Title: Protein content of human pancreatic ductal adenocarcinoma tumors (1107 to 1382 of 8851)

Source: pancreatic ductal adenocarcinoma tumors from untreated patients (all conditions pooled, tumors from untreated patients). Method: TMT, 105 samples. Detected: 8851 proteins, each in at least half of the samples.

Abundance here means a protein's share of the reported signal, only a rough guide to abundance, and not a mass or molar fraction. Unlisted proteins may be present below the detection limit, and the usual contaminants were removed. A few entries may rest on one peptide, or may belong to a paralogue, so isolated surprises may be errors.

Proteasome subunit beta type-4 (PSMB4) [0.019%]
Eukaryotic translation initiation factor 3 subunit J (EIF3J) [0.019%]
Persulfide dioxygenase ETHE1, mitochondrial (ETHE1) [0.019%]
Mitochondrial import receptor subunit TOM70 (TOMM70) [0.019%]
Prefoldin subunit 3 (VBP1) [0.019%]
116 kDa U5 small nuclear ribonucleoprotein component (EFTUD2) [0.019%]
Large ribosomal subunit protein uL24 (RPL26) [0.019%]
Coiled-coil domain-containing protein 6 (CCDC6) [0.019%]
Serine/threonine-protein phosphatase PP1-alpha catalytic subunit (PPP1CA) [0.019%]
Filamin-binding LIM protein 1 (FBLIM1) [0.019%]
Apoptosis-inducing factor 1, mitochondrial (AIFM1) [0.019%]
Enoyl-CoA delta isomerase 1, mitochondrial (ECI1) [0.019%]
Protein phosphatase 1 regulatory subunit 7 (PPP1R7) [0.019%]
ADP-ribosylation factor GTPase-activating protein 3 (ARFGAP3) [0.019%]
Delta-aminolevulinic acid dehydratase (ALAD) [0.019%]
Structural maintenance of chromosomes protein 1A (SMC1A) [0.019%]
3-mercaptopyruvate sulfurtransferase (MPST) [0.019%]
Insulin-like growth factor-binding protein 5 (IGFBP5) [0.019%]
Signal peptidase complex subunit 3 (SPCS3) [0.019%]
Serine/arginine-rich splicing factor 10 (SRSF10) [0.019%]
Ribulose-phosphate 3-epimerase (RPE) [0.019%]
NADH dehydrogenase [ubiquinone] flavoprotein 1, mitochondrial (NDUFV1) [0.019%]
Activator of 90 kDa heat shock protein ATPase homolog 1 (AHSA1) [0.019%]
DnaJ homolog subfamily B member 1 (DNAJB1) [0.019%]
ATP synthase F(1) complex subunit epsilon, mitochondrial (ATP5F1E) [0.019%]
NAD(P) transhydrogenase, mitochondrial (NNT) [0.019%]
Lactadherin (MFGE8) [0.019%]
Serine protease inhibitor Kazal-type 1 (SPINK1) [0.019%]
Programmed cell death protein 5 (PDCD5) [0.019%]
Corticosteroid-binding globulin (SERPINA6) [0.019%]
RNA-binding protein EWS (EWSR1) [0.019%]
Transmembrane 9 superfamily member 3 (TM9SF3) [0.019%]
Lipase maturation factor 1 (LMF1) [0.019%]
Creatine kinase B-type (CKB) [0.019%]
Translocator protein (TSPO) [0.019%]
Phostensin (PPP1R18) [0.019%]
Unconventional myosin-Ib (MYO1B) [0.019%]
Phosphoacetylglucosamine mutase (PGM3) [0.019%]
Vesicle-associated membrane protein-associated protein B/C (VAPB) [0.019%]
Olfactomedin-like protein 1 (OLFML1) [0.018%]
Sec1 family domain-containing protein 1 (SCFD1) [0.018%]
Vinexin (SORBS3) [0.018%]
AP-2 complex subunit alpha-1 (AP2A1) [0.018%]
GDP-L-fucose synthase (GFUS) [0.018%]
Apoptosis regulator BAX (BAX) [0.018%]
Adipocyte plasma membrane-associated protein (APMAP) [0.018%]
Protein NDRG1 (NDRG1) [0.018%]
Thiosulfate:glutathione sulfurtransferase (TSTD1) [0.018%]
Ubiquitin-associated protein 2-like (UBAP2L) [0.018%]
Fumarylacetoacetase (FAH) [0.018%]
Clathrin interactor 1 (CLINT1) [0.018%]
Phosphomannomutase 2 (PMM2) [0.018%]
5'-nucleotidase domain-containing protein 1 (NT5DC1) [0.018%]
Cellular retinoic acid-binding protein 2 (CRABP2) [0.018%]
Bifunctional 3'-phosphoadenosine 5'-phosphosulfate synthase 2 (PAPSS2) [0.018%]
Thioredoxin-like protein 1 (TXNL1) [0.018%]
Leucine-rich PPR motif-containing protein, mitochondrial (LRPPRC) [0.018%]
Aspartate aminotransferase, cytoplasmic (GOT1) [0.018%]
HLA class II histocompatibility antigen, DRB1 beta chain (HLA-DRB1) [0.018%]
Catechol O-methyltransferase (COMT) [0.018%]
Myeloperoxidase (MPO) [0.018%]
Interferon-induced GTP-binding protein Mx1 (MX1) [0.018%]
Mitochondrial import inner membrane translocase subunit TIM14 (DNAJC19) [0.018%]
Annexin A10 (ANXA10) [0.018%]
V-type proton ATPase subunit C 1 (ATP6V1C1) [0.018%]
Charged multivesicular body protein 2b (CHMP2B) [0.018%]
DnaJ homolog subfamily C member 3 (DNAJC3) [0.018%]
AP-3 complex subunit delta-1 (AP3D1) [0.018%]
ADP/ATP translocase 2 (SLC25A5) [0.018%]
Protein unc-45 homolog A (UNC45A) [0.018%]
ELAV-like protein 1 (ELAVL1) [0.018%]
Mitochondrial fission 1 protein (FIS1) [0.018%]
SPARC (SPARC) [0.018%]
Tubulin--tyrosine ligase-like protein 12 (TTLL12) [0.018%]
Polyadenylate-binding protein 4 (PABPC4) [0.018%]
Importin-7 (IPO7) [0.018%]
Carboxypeptidase E (CPE) [0.018%]
CD2-associated protein (CD2AP) [0.018%]
Apoptotic chromatin condensation inducer in the nucleus (ACIN1) [0.018%]
Phosphoglycerate kinase 2 (PGK2) [0.018%]
Alpha-crystallin B chain (CRYAB) [0.018%]
Chitinase domain-containing protein 1 (CHID1) [0.018%]
Probable ATP-dependent RNA helicase DDX10 (DDX10) [0.018%]
FACT complex subunit SPT16 (SUPT16H) [0.018%]
Translocon-associated protein subunit delta (SSR4) [0.018%]
Mitochondrial import inner membrane translocase subunit Tim10 (TIMM10) [0.018%]
Ras GTPase-activating protein-binding protein 1 (G3BP1) [0.018%]
ADP-ribosylation factor GTPase-activating protein 1 (ARFGAP1) [0.018%]
Phospholipase B-like 1 (PLBD1) [0.018%]
Delta(14)-sterol reductase LBR (LBR) [0.018%]
Endophilin-B1 (SH3GLB1) [0.018%]
Pre-mRNA-processing-splicing factor 8 (PRPF8) [0.018%]
Immunoglobulin lambda variable 3-19 (IGLV3-19) [0.018%]
Apolipoprotein L2 (APOL2) [0.018%]
Non-histone chromosomal protein HMG-17 (HMGN2) [0.018%]
NADPH--cytochrome P450 reductase (POR) [0.018%]
Large ribosomal subunit protein uL16 (RPL10) [0.018%]
26S proteasome non-ATPase regulatory subunit 6 (PSMD6) [0.018%]
Integrin alpha-6 (ITGA6) [0.017%]
Legumain (LGMN) [0.017%]
Far upstream element-binding protein 3 (FUBP3) [0.017%]
Rho-associated protein kinase 2 (ROCK2) [0.017%]
Polyadenylate-binding protein 1 (PABPC1) [0.017%]
Phosphatidylinositol transfer protein alpha isoform (PITPNA) [0.017%]
Zinc finger Ran-binding domain-containing protein 2 (ZRANB2) [0.017%]
SUMO-activating enzyme subunit 2 (UBA2) [0.017%]
Splicing factor 3A subunit 1 (SF3A1) [0.017%]
Laminin subunit alpha-3 (LAMA3) [0.017%]
Tricarboxylate transport protein, mitochondrial (SLC25A1) [0.017%]
Immunoglobulin lambda variable 4-69 (IGLV4-69) [0.017%]
Thioredoxin-like protein 4B (TXNL4B) [0.017%]
E3 UFM1-protein ligase 1 (UFL1) [0.017%]
Inorganic pyrophosphatase 2, mitochondrial (PPA2) [0.017%]
ADP-ribosylation factor-like protein 3 (ARL3) [0.017%]
Rabankyrin-5 (ANKFY1) [0.017%]
Glutathione S-transferase LANCL1 (LANCL1) [0.017%]
U2 small nuclear ribonucleoprotein B'' (SNRPB2) [0.017%]
Isoleucine--tRNA ligase, mitochondrial (IARS2) [0.017%]
Protein LYRIC (MTDH) [0.017%]
U6 snRNA-associated Sm-like protein LSm6 (LSM6) [0.017%]
Reticulocalbin-2 (RCN2) [0.017%]
Fructose-bisphosphate aldolase C (ALDOC) [0.017%]
Laminin subunit alpha-5 (LAMA5) [0.017%]
Tubulin polymerization-promoting protein family member 3 (TPPP3) [0.017%]
Heat shock-related 70 kDa protein 2 (HSPA2) [0.017%]
Cell cycle and apoptosis regulator protein 2 (CCAR2) [0.017%]
Serine hydroxymethyltransferase, mitochondrial (SHMT2) [0.017%]
Complement C4-B (C4B) [0.017%]
Muscleblind-like protein 1 (MBNL1) [0.017%]
ATP-binding cassette sub-family E member 1 (ABCE1) [0.017%]
Hypoxanthine-guanine phosphoribosyltransferase (HPRT1) [0.017%]
COP9 signalosome complex subunit 4 (COPS4) [0.017%]
RNA-binding protein 10 (RBM10) [0.017%]
Translocon-associated protein subunit gamma (SSR3) [0.017%]
Complement C1q subcomponent subunit A (C1QA) [0.017%]
Microtubule-associated protein 1S (MAP1S) [0.017%]
Histone deacetylase complex subunit SAP18 (SAP18) [0.017%]
26S proteasome non-ATPase regulatory subunit 7 (PSMD7) [0.017%]
Ribonuclease pancreatic (RNASE1) [0.017%]
Apoptosis inhibitor 5 (API5) [0.017%]
Large ribosomal subunit protein eL38 (RPL38) [0.017%]
Galactokinase (GALK1) [0.017%]
Galectin-10 (CLC) [0.017%]
Serine/threonine-protein phosphatase 6 catalytic subunit (PPP6C) [0.017%]
Guanine nucleotide-binding protein G(I)/G(S)/G(O) subunit gamma-2 (GNG2) [0.017%]
Heme-binding protein 1 (HEBP1) [0.017%]
H/ACA ribonucleoprotein complex subunit DKC1 (DKC1) [0.017%]
Signal transducer and activator of transcription 3 (STAT3) [0.017%]
Tyrosine-protein kinase BAZ1B (BAZ1B) [0.017%]
Triokinase/FMN cyclase (TKFC) [0.017%]
Structural maintenance of chromosomes protein 3 (SMC3) [0.017%]
Isoleucine--tRNA ligase, cytoplasmic (IARS1) [0.017%]
Transformer-2 protein homolog beta (TRA2B) [0.017%]
Dihydrolipoyllysine-residue acetyltransferase component of pyruvate dehydrogenase complex, mitochondrial (DLAT) [0.017%]
Eukaryotic translation initiation factor 3 subunit K (EIF3K) [0.017%]
Sulfide:quinone oxidoreductase, mitochondrial (SQOR) [0.017%]
Translocon-associated protein subunit alpha (SSR1) [0.017%]
Leucine zipper protein 1 (LUZP1) [0.017%]
Arachidonate 5-lipoxygenase-activating protein (ALOX5AP) [0.017%]
U5 small nuclear ribonucleoprotein 200 kDa helicase (SNRNP200) [0.017%]
Methylmalonate-semialdehyde/malonate-semialdehyde dehydrogenase [acylating], mitochondrial (ALDH6A1) [0.017%]
Dynamin-1-like protein (DNM1L) [0.017%]
C-type lectin domain family 11 member A (CLEC11A) [0.017%]
Copper transport protein ATOX1 (ATOX1) [0.017%]
Bleomycin hydrolase (BLMH) [0.017%]
Alpha-endosulfine (ENSA) [0.017%]
1,4-alpha-glucan-branching enzyme (GBE1) [0.017%]
Inositol monophosphatase 1 (IMPA1) [0.017%]
Tenascin-X (TNXB) [0.017%]
Twinfilin-2 (TWF2) [0.016%]
Caveolae-associated protein 2 (CAVIN2) [0.016%]
Phospholipid hydroperoxide glutathione peroxidase GPX4 (GPX4) [0.016%]
ATP synthase F(0) complex subunit j, mitochondrial (ATP5MJ) [0.016%]
CD63 antigen (CD63) [0.016%]
Target of Myb1 membrane trafficking protein (TOM1) [0.016%]
Ubiquitin-like modifier-activating enzyme 6 (UBA6) [0.016%]
ENSG00000266200 [0.016%]
Peptidyl-prolyl cis-trans isomerase FKBP1A (FKBP1A) [0.016%]
Protein transport protein Sec61 subunit beta (SEC61B) [0.016%]
Actin-related protein 2/3 complex subunit 4 (ARPC4) [0.016%]
N-acylneuraminate cytidylyltransferase (CMAS) [0.016%]
Importin-5 (IPO5) [0.016%]
Chymotrypsin-like elastase family member 3A (CELA3A) [0.016%]
Ubiquitin-ribosomal protein eL40 fusion protein (UBA52) [0.016%]
Hemicentin-1 (HMCN1) [0.016%]
SEC23-interacting protein (SEC23IP) [0.016%]
Eukaryotic translation initiation factor 4E (EIF4E) [0.016%]
Cathelicidin antimicrobial peptide (CAMP) [0.016%]
Inactive pancreatic lipase-related protein 1 (PNLIPRP1) [0.016%]
Syncollin (SYCN) [0.016%]
Melanoma-associated antigen D2 (MAGED2) [0.016%]
Serrate RNA effector molecule homolog (SRRT) [0.016%]
Protein phosphatase 1G (PPM1G) [0.016%]
Dynactin subunit 1 (DCTN1) [0.016%]
Glycogenin-1 (GYG1) [0.016%]
ATP synthase F(1) complex subunit delta, mitochondrial (ATP5F1D) [0.016%]
Leucine-rich repeat-containing protein 47 (LRRC47) [0.016%]
Sorting nexin-12 (SNX12) [0.016%]
Protein SET (SET) [0.016%]
Cytochrome c oxidase subunit 7C, mitochondrial (COX7C) [0.016%]
Serine/threonine-protein kinase PAK 2 (PAK2) [0.016%]
SH3 and PX domain-containing protein 2B (SH3PXD2B) [0.016%]
Transcription factor p65 (RELA) [0.016%]
Sorting nexin-5 (SNX5) [0.016%]
DNA topoisomerase 2-beta (TOP2B) [0.016%]
Heat shock protein beta-6 (HSPB6) [0.016%]
Ras-related protein Rab-2A (RAB2A) [0.016%]
Probable ATP-dependent RNA helicase DDX46 (DDX46) [0.016%]
5-hydroxymethyl-dUMP N-hydrolase (DNPH1) [0.016%]
cAMP-dependent protein kinase catalytic subunit alpha (PRKACA) [0.016%]
Thymocyte nuclear protein 1 (THYN1) [0.016%]
Mitochondrial 10-formyltetrahydrofolate dehydrogenase (ALDH1L2) [0.016%]
Immunoglobulin superfamily containing leucine-rich repeat protein (ISLR) [0.016%]
NADH-ubiquinone oxidoreductase 75 kDa subunit, mitochondrial (NDUFS1) [0.016%]
Tissue alpha-L-fucosidase (FUCA1) [0.016%]
NADH dehydrogenase [ubiquinone] iron-sulfur protein 6, mitochondrial (NDUFS6) [0.016%]
Supervillin (SVIL) [0.016%]
Fermitin family homolog 3 (FERMT3) [0.016%]
E3 SUMO-protein ligase RanBP2 (RANBP2) [0.016%]
Transforming protein RhoA (RHOA) [0.016%]
Aldo-keto reductase family 1 member B10 (AKR1B10) [0.016%]
Eukaryotic translation initiation factor 3 subunit F (EIF3F) [0.016%]
Ubiquitin thioesterase OTUB1 (OTUB1) [0.016%]
PALM2-AKAP2 fusion protein (PALM2AKAP2) [0.016%]
Protein DEK (DEK) [0.016%]
Secreted frizzled-related protein 4 (SFRP4) [0.016%]
Rho-associated protein kinase 1 (ROCK1) [0.016%]
Immunoglobulin lambda variable 3-21 (IGLV3-21) [0.016%]
RUN and FYVE domain-containing protein 1 (RUFY1) [0.016%]
MICAL-like protein 1 (MICALL1) [0.016%]
Zinc finger CCCH-type antiviral protein 1 (ZC3HAV1) [0.016%]
Glutamine--tRNA ligase (QARS1) [0.016%]
Aspartyl/asparaginyl beta-hydroxylase (ASPH) [0.016%]
Coagulation factor IX (F9) [0.016%]
Cystatin-C (CST3) [0.016%]
Cadherin-1 (CDH1) [0.016%]
Beta-hexosaminidase subunit alpha (HEXA) [0.016%]
Glycerol-3-phosphate dehydrogenase, mitochondrial (GPD2) [0.016%]
Toll-interacting protein (TOLLIP) [0.016%]
Leiomodin-1 (LMOD1) [0.016%]
Poly(U)-binding-splicing factor PUF60 (PUF60) [0.016%]
RNA-binding protein 39 (RBM39) [0.016%]
Complement component 1 Q subcomponent-binding protein, mitochondrial (C1QBP) [0.016%]
Unconventional myosin-VI (MYO6) [0.016%]
Extracellular matrix protein 1 (ECM1) [0.016%]
Charged multivesicular body protein 1a (CHMP1A) [0.016%]
U6 snRNA-associated Sm-like protein LSm8 (LSM8) [0.016%]
Talin-2 (TLN2) [0.016%]
Dihydropteridine reductase (QDPR) [0.015%]
Reticulocalbin-3 (RCN3) [0.015%]
PHD finger-like domain-containing protein 5A (PHF5A) [0.015%]
Laminin subunit beta-3 (LAMB3) [0.015%]
Metalloproteinase inhibitor 2 (TIMP2) [0.015%]
GrpE protein homolog 1, mitochondrial (GRPEL1) [0.015%]
Protein FAM3C (FAM3C) [0.015%]
Malectin (MLEC) [0.015%]
WAS/WASL-interacting protein family member 1 (WIPF1) [0.015%]
Interstitial collagenase (MMP1) [0.015%]
Rho guanine nucleotide exchange factor 7 (ARHGEF7) [0.015%]
Prefoldin subunit 6 (PFDN6) [0.015%]
Cold shock domain-containing protein E1 (CSDE1) [0.015%]
CD5 antigen-like (CD5L) [0.015%]
Osteoclast-stimulating factor 1 (OSTF1) [0.015%]
Fatty acid-binding protein, adipocyte (FABP4) [0.015%]
Vacuolar protein sorting-associated protein 4B (VPS4B) [0.015%]
NADH dehydrogenase [ubiquinone] 1 alpha subcomplex subunit 5 (NDUFA5) [0.015%]
Cytoglobin (CYGB) [0.015%]
Extracellular sulfatase Sulf-1 (SULF1) [0.015%]
NADH dehydrogenase [ubiquinone] flavoprotein 2, mitochondrial (NDUFV2) [0.015%]
Calcium/calmodulin-dependent protein kinase type II subunit delta (CAMK2D) [0.015%]
Proteasome subunit beta type-5 (PSMB5) [0.015%]
CAP-Gly domain-containing linker protein 1 (CLIP1) [0.015%]
Protein arginine N-methyltransferase 1 (PRMT1) [0.015%]
Medium-chain specific acyl-CoA dehydrogenase, mitochondrial (ACADM) [0.015%]
Arf-GAP domain and FG repeat-containing protein 1 (AGFG1) [0.015%]
Serine/threonine-protein kinase Nek9 (NEK9) [0.015%]